# Linker for activation of T-cells family member 1 (Lat), Mus musculus

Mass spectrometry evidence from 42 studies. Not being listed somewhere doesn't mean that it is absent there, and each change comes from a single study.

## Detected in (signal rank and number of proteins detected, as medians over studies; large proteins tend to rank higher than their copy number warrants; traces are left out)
mast cells  rank 530 of 6600 (1 study)
γδT17 cells  rank 1400 of 6100 (1 study)
CD8+ T cells  rank 1700 of 6500 (11 studies, middle half 1400 to 1900)
thymus  rank 1900 of 7800 (3 studies, 1700 to 4800)
CD4+ T cells  rank 2200 of 7400 (3 studies, 1500 to 2900)
T cells  rank 2800 of 7400 (1 study)
cytotoxic T cells  rank 2700 of 6600 (5 studies, 2000 to 2800)
naive CD8+ T cells  rank 2700 of 4700 (2 studies, 1900 to 3600)
activated splenocytes  rank 2800 of 5000 (1 study)
Th17 cells  rank 2800 of 4600 (2 studies, 1600 to 4100)
Th2 cells  rank 3600 of 7200 (2 studies, 2400 to 4700)
activated CD4+ T cells  rank 3100 of 4800 (1 study)
spleen  rank 5200 of 8300 (3 studies, 4400 to 6200)

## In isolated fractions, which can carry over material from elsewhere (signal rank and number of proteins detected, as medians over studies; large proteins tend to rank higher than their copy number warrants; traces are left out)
T-cell blasts, T-cell immunological synaptosomes  rank 510 of 3300 (1 study)
cytotoxic T cells, extracellular vesicles  rank 360 of 1500 (1 study)
T-cell blasts, exosomes  rank 760 of 3100 (1 study)

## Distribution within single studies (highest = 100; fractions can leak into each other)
thymus 100, spleen 14

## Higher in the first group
cultured primary mouse mast cells; IL-4 vs untreated: 1.8x (n=4)
cultured primary mouse mast cells; IgE and IL-4 vs untreated: 2.2x (n=4)
spleen of C57BL/6J mice; 4 weeks vs 1 week of age: 2.7x (n=10)
spleen of C57BL/6J mice; 8 weeks vs 4 weeks of age: 1.9x (n=10)

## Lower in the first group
Lin-negative leukemia stem cells sorted from spleens of leukemic mice; Slc6a6 (TauT) knockout vs wild type: 2.1x (n=5)

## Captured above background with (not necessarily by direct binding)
Strep-Tactin pull-downs from short-term expanded primary mouse CD4+ T cells; Cblb-OST pull-down vs wild-type untagged control, 300 s stimulation: quantified only in Cblb 300 s (n=4)
Strep-Tactin pull-downs from long-term in vitro expanded primary mouse CD4+ T cells; LAT-OST pull-down vs wild-type control pull-down, unstimulated: 1000x (n=3)
Strep-Tactin pull-downs from long-term in vitro expanded primary mouse CD4+ T cells; LAT-OST pull-down vs wild-type control pull-down, both stimulated for 30 s: 4100x (n=3)

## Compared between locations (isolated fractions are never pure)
Mus musculus T-cell blasts; TIS vs parental cell lysate: 72x higher (n=3)
Mus musculus T-cell blasts; exosomes vs parental cell lysate: 57x higher (n=3)
Mus musculus T-cell blasts; TIS vs parental cell lysate: 37x higher (n=3)
Mus musculus T-cell blasts; exosomes vs parental cell lysate: 18x higher (n=3)
Mus musculus; thymus vs spleen: 6x higher (n=3)

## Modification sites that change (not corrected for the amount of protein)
S199 phosphorylation (O54957): mouse Ba/F3 pro-B cells expressing JAK2 V617F; Ybx1 shRNA knockdown vs non-targeting shRNA: 2x lower (n=4)
S41 and/or S44 phosphorylation (O54957): mouse Ba/F3 pro-B cells expressing JAK2; JAK2 V617F vs wild-type JAK2, both untreated: 1.6x lower (n=4)
S41 and/or S44 phosphorylation (O54957): mouse Ba/F3 pro-B cells expressing JAK2; EPO vs untreated, wild-type JAK2: 1.9x lower (n=4)
S41 and/or S44 phosphorylation (O54957): mouse Ba/F3 pro-B cells expressing JAK2; ruxolitinib and EPO vs EPO alone, wild-type JAK2: 2.2x higher (n=4)
S87 phosphorylation (O54957): mouse Ba/F3 pro-B cells expressing JAK2; JAK2 V617F vs wild-type JAK2, both untreated: 2.1x lower (n=4)
S87 phosphorylation (O54957): mouse Ba/F3 pro-B cells expressing JAK2 V617F; Ybx1 shRNA knockdown vs non-targeting shRNA: 5.5x higher (n=4)
S94 phosphorylation (O54957): mouse Ba/F3 pro-B cells expressing JAK2; JAK2 V617F vs wild-type JAK2, both untreated: 4x lower (n=4)